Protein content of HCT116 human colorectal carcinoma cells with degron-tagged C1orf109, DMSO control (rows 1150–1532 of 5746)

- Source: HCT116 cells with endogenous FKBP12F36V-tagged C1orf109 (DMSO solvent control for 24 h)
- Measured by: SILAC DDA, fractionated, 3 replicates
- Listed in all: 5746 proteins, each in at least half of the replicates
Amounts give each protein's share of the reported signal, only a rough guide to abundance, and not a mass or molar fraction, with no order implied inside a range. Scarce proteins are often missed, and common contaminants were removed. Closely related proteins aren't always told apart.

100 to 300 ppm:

| Gene | Accession |
| --- | --- |
| ACADSB | P45954 |
| ACSF3 | Q4G176 |
| AGK | Q53H12 |
| AGPS | O00116 |
| AIMP2 | Q13155 |
| ALCAM | Q13740 |
| AP3B1 | O00203 |
| ATL3 | Q6DD88 |
| BAIAP2L1 | Q9UHR4 |
| BMS1 | Q14692 |
| BYSL | Q13895 |
| CAV1 | Q03135 |
| CDK11B/CDK11A | P21127 |
| CNP | P09543 |
| COPZ1 | P61923 |
| COX7C | P15954 |
| CPA4 | Q9UI42 |
| CSNK2B | P67870 |
| DAP3 | P51398 |
| DCTN1 | Q14203 |
| DCTPP1 | Q9H773 |
| DECR1 | Q16698 |
| DHCR24 | Q15392 |
| DLG1 | Q12959 |
| ELAC2 | Q9BQ52 |
| ERO1A | Q96HE7 |
| ESRP1 | Q6NXG1 |
| EWSR1 | Q01844 |
| FKBP3 | Q00688 |
| FKBP5 | Q13451 |
| G3BP2 | Q9UN86 |
| GAPVD1 | Q14C86 |
| GDA | Q9Y2T3 |
| GGH | Q92820 |
| GIPC1 | O14908 |
| GTF2F1 | P35269 |
| H1-10 | Q92522 |
| HGS | O14964 |
| HIP1R | O75146 |
| HMGA2 | P52926 |
| HMOX1 | P09601 |
| HMOX2 | P30519 |
| HPCAL1/HPCA | P37235 |
| HSPA4L | O95757 |
| IK | Q13123 |
| IMPA1 | P29218 |
| JPT1 | Q9UK76 |
| LAD1 | O00515 |
| LARP1 | Q6PKG0 |
| LMAN1 | P49257 |
| LRRFIP1 | Q32MZ4 |
| LSM5 | Q9Y4Y9 |
| MAP2K1 | Q02750 |
| MARCKS | P29966 |
| MED1 | Q15648 |
| MRPL39 | Q9NYK5 |
| MRPL43 | Q8N983 |
| MRPS25 | P82663 |
| MTCH2 | Q9Y6C9 |
| MYO1B | O43795 |
| NDUFA5 | Q16718 |
| NFKB2 | Q00653 |
| NUCB2 | P80303 |
| NUP153 | P49790 |
| NUP54 | Q7Z3B4 |
| NUTF2 | P61970 |
| OGA | O60502 |
| OGFR | Q9NZT2 |
| PAPSS1 | O43252 |
| PDXDC1 | Q6P996 |
| PFAS | O15067 |
| PGM2 | Q96G03 |
| PHLDA2 | Q53GA4 |
| PIR | O00625 |
| POLR2A | P24928 |
| PPP1CB | P62140 |
| PRRC2A | P48634 |
| PSMD12 | O00232 |
| PSMD14 | O00487 |
| PTPN11 | Q06124 |
| PYCR2 | Q96C36 |
| QDPR | P09417 |
| RBBP6 | Q7Z6E9 |
| RBM3 | P98179 |
| RFC2 | P35250 |
| RO60 | P10155 |
| RRAS | P10301 |
| SAE1 | Q9UBE0 |
| SAMHD1 | Q9Y3Z3 |
| SDAD1 | Q9NVU7 |
| SERPINB6 | P35237 |
| SGPL1 | O95470 |
| SLC12A2 | P55011 |
| SLC25A1 | P53007 |
| SMCHD1 | A6NHR9 |
| SNRPN/SNRPB | P63162 |
| SNX2 | O60749 |
| SRP54 | P61011 |
| SRSF10 | O75494 |
| STK24 | Q9Y6E0 |
| STT3A | P46977 |
| SUCLA2 | Q9P2R7 |
| TBRG4 | Q969Z0 |
| TECR | Q9NZ01 |
| THUMPD1 | Q9NXG2 |
| TMX1 | Q9H3N1 |
| TPP1 | O14773 |
| TRIP10 | Q15642 |
| UBE2I | P63279 |
| UBQLN1 | Q9UMX0 |
| UCHL5 | Q9Y5K5 |
| UTRN | P46939 |
| ZNF207 | O43670 |

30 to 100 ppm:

| Gene | Accession |
| --- | --- |
| AATF | Q9NY61 |
| ABCC1 | P33527 |
| ABCD3 | P28288 |
| ABHD14B | Q96IU4 |
| ACACA | Q13085 |
| ACAD9 | Q9H845 |
| ACOT13 | Q9NPJ3 |
| ACP1 | P24666 |
| ACTR1A | P61163 |
| ACTR2 | P61160 |
| ADSL | P30566 |
| ALDH4A1 | P30038 |
| ALDH9A1 | P49189 |
| ANP32E | Q9BTT0 |
| AP1G1 | O43747 |
| AP3D1 | O14617 |
| ARF4 | P18085 |
| ARFIP1 | P53367 |
| ARID2 | Q68CP9 |
| ATAD3B | Q5T9A4 |
| ATP1B1 | P05026 |
| ATP6V1B2 | P21281 |
| BAG3 | O95817 |
| BPNT1 | O95861 |
| BRD2 | P25440 |
| C11orf98 | E9PRG8 |
| CAPZA2 | P47755 |
| CCAR1 | Q8IX12 |
| CCDC124 | Q96CT7 |
| CCDC6 | Q16204 |
| CGN | Q9P2M7 |
| CHERP | Q8IWX8 |
| CHTOP | Q9Y3Y2 |
| CISD2 | Q8N5K1 |
| CLPP | Q16740 |
| CLPTM1 | O96005 |
| CMBL | Q96DG6 |
| CMPK1 | P30085 |
| CNOT1 | A5YKK6 |
| CNPY2 | Q9Y2B0 |
| COPE | O14579 |
| COPS3 | Q9UNS2 |
| COX6B1 | P14854 |
| CPD | O75976 |
| CPT2 | P23786 |
| CRIP1 | P50238 |
| CRK | P46108 |
| CUL1 | Q13616 |
| CYFIP1 | Q7L576 |
| DAD1 | P61803 |
| DBNL | Q9UJU6 |
| DCTN2 | Q13561 |
| DDX56 | Q9NY93 |
| DNAJC3 | Q13217 |
| DNAJC9 | Q8WXX5 |
| DNMT1 | P26358 |
| DNTTIP2 | Q5QJE6 |
| DRG1 | Q9Y295 |
| DTYMK | P23919 |
| DUT | P33316 |
| ECPAS | Q5VYK3 |
| EDC4 | Q6P2E9 |
| EDF1 | O60869 |
| EEA1 | Q15075 |
| EFHD2 | Q96C19 |
| EIF1AX/EIF1AY | P47813 |
| EIF3K | Q9UBQ5 |
| EIF3M | Q7L2H7 |
| EIF4A2 | Q14240 |
| EIF5 | P55010 |
| ELP1 | O95163 |
| EML4 | Q9HC35 |
| ENAH | Q8N8S7 |
| ENSA | O43768 |
| ERLIN2 | O94905 |
| ESF1 | Q9H501 |
| ETF1 | P62495 |
| FAM50A | Q14320 |
| FDFT1 | P37268 |
| FHL2 | Q14192 |
| GALE | Q14376 |
| GALK1 | P51570 |
| GAR1 | Q9NY12 |
| GBF1 | Q92538 |
| GCLC | P48506 |
| GDI1 | P31150 |
| GET3 | O43681 |
| GFM1 | Q96RP9 |
| GLRX3 | O76003 |
| GLUL | P15104 |
| GMFB | P60983 |
| GNAI2 | P04899 |
| GNG5 | P63218 |
| GOLGA3 | Q08378 |
| GOLGA5 | Q8TBA6 |
| GOPC | Q9HD26 |
| HEXIM1 | O94992 |
| HINT2 | Q9BX68 |
| HMGB3 | O15347 |
| HMGN1 | P05114 |
| HNRNPH2 | P55795 |
| HSDL2 | Q6YN16 |
| HSPA12A | O43301 |
| HTATSF1 | O43719 |
| IDI1 | Q13907 |
| IGF2R | P11717 |
| IL18 | Q14116 |
| IPO4 | Q8TEX9 |
| IPO9 | Q96P70 |
| IRF2BPL | Q9H1B7 |
| ITGB5 | P18084 |
| JPT2 | Q9H910 |
| KGD4 | P82909 |
| KIF4A | O95239 |
| KLC3 | Q6P597 |
| LACTB2 | Q53H82 |
| LBR | Q14739 |
| LEMD3 | Q9Y2U8 |
| MACROH2A2 | Q9P0M6 |
| MANF | P55145 |
| MAP7 | Q14244 |
| MAPK1 | P28482 |
| MARCKSL1 | P49006 |
| MAT2B | Q9NZL9 |
| MDC1 | Q14676 |
| MLEC | Q14165 |
| MPHOSPH10 | O00566 |
| MPST | P25325 |
| MRPL1 | Q9BYD6 |
| MRPL15 | Q9P015 |
| MRPL19 | P49406 |
| MRPL37 | Q9BZE1 |
| MRPL38 | Q96DV4 |
| MRPL44 | Q9H9J2 |
| MRPS26 | Q9BYN8 |
| MRPS28 | Q9Y2Q9 |
| MRRF | Q96E11 |
| MTA2 | O94776 |
| MTREX | P42285 |
| MVD | P53602 |
| MYG1 | Q9HB07 |
| MYO18A | Q92614 |
| MYO1E | Q12965 |
| NAA10 | P41227 |
| NAA50 | Q9GZZ1 |
| NCBP1 | Q09161 |
| NCKAP1 | Q9Y2A7 |
| NDUFA10 | O95299 |
| NDUFA12 | Q9UI09 |
| NDUFA9 | Q16795 |
| NDUFV2 | P19404 |
| NELFA | Q9H3P2 |
| NKRF | O15226 |
| NLN | Q9BYT8 |
| NOL6 | Q9H6R4 |
| NOP14 | P78316 |
| NPC2 | P61916 |
| NUFIP2 | Q7Z417 |
| NUP133 | Q8WUM0 |
| NUP205 | Q92621 |
| NXN | Q6DKJ4 |
| OSBPL8 | Q9BZF1 |
| OXCT1 | P55809 |
| OXSR1 | O95747 |
| PAFAH1B1 | P43034 |
| PALLD | Q8WX93 |
| PCNP | Q8WW12 |
| PDCD6 | O75340 |
| PELP1 | Q8IZL8 |
| PFDN5 | Q99471 |
| PFDN6 | O15212 |
| PFKL | P17858 |
| PFN2 | C9J0J7 |
| PGLS | O95336 |
| PGRMC1 | O00264 |
| PIP4K2C | Q8TBX8 |
| PKP2 | Q99959 |
| PLCB3 | Q01970 |
| PLXNB2 | O15031 |
| PML | P29590 |
| POLR2B | P30876 |
| POLR2E | P19388 |
| POP1 | Q99575 |
| PPA2 | Q9H2U2 |
| PPIF | P30405 |
| PPIL1 | Q9Y3C6 |
| PPME1 | Q9Y570 |
| PPP1CC | P36873 |
| PPP2R2A | P63151 |
| PPP5C | P53041 |
| PTRH2 | Q9Y3E5 |
| PUS1 | Q9Y606 |
| PUS7 | Q96PZ0 |
| PWP2 | Q15269 |
| RAB1B | Q9H0U4 |
| RALB | P11234 |
| RANBP3 | B7Z7F3 |
| RAP1GDS1 | P52306 |
| RBM17 | Q96I25 |
| RDH13 | Q8NBN7 |
| RFC4 | P35249 |
| RMDN1 | Q96DB5 |
| RPA1 | P27694 |
| RPA3 | P35244 |
| RPF2 | Q9H7B2 |
| RPRD1A | Q96P16 |
| RPS24 | P62847 |
| RPS29 | P62273 |
| RRP15 | Q9Y3B9 |
| RTTN | Q86VV8 |
| SAR1A | Q9NR31 |
| SARS2 | Q9NP81 |
| SCO1 | O75880 |
| SEC61A1 | P61619 |
| SERPINB9 | P50453 |
| SF3B5 | Q9BWJ5 |
| SF3B6 | Q9Y3B4 |
| SFXN3 | Q9BWM7 |
| SH3BGRL | O75368 |
| SH3KBP1 | Q96B97 |
| SIL1 | Q9H173 |
| SLC16A1 | P53985 |
| SMARCC1 | Q92922 |
| SNX1 | Q13596 |
| SNX5 | Q9Y5X3 |
| SNX6 | Q9UNH7 |
| SPAG9 | O60271 |
| SPR | P35270 |
| SQOR | Q9Y6N5 |
| SRI | P30626 |
| SRM | P19623 |
| SRPRA | P08240 |
| SRPRB | Q9Y5M8 |
| SRSF4 | Q08170 |
| SSR1 | P43307 |
| STAM | Q92783 |
| STK39 | Q9UEW8 |
| SULT1A4/SULT1A3 | P0DMN0 |
| SUPT5H | O00267 |
| SUPT6H | Q7KZ85 |
| SURF6 | O75683 |
| TBL1XR1 | Q9BZK7 |
| TBL2 | Q9Y4P3 |
| TIMM13 | Q9Y5L4 |
| TMEM33 | P57088 |
| TRIM72 | Q6ZMU5 |
| TSFM | P43897 |
| TSG101 | Q99816 |
| TUBA4A | P68366 |
| UBA2 | Q9UBT2 |
| UBA3 | Q8TBC4 |
| UBQLN4 | Q9NRR5 |
| UMPS | P11172 |
| UQCRQ | O14949 |
| USP10 | Q14694 |
| USP39 | Q53GS9 |
| UTP15 | Q8TED0 |
| UTP18 | Q9Y5J1 |
| UTP25 | Q68CQ4 |
| VAMP3 | Q15836 |
| VPS29 | Q9UBQ0 |
| VWA8 | A3KMH1 |
| WDR12 | Q9GZL7 |
| WDR43 | Q15061 |
| WDR46 | O15213 |
| WDR77 | Q9BQA1 |
| XPO5 | Q9HAV4 |
| YTHDF2 | Q9Y5A9 |
| YTHDF3 | Q7Z739 |
| ZC3H15 | Q8WU90 |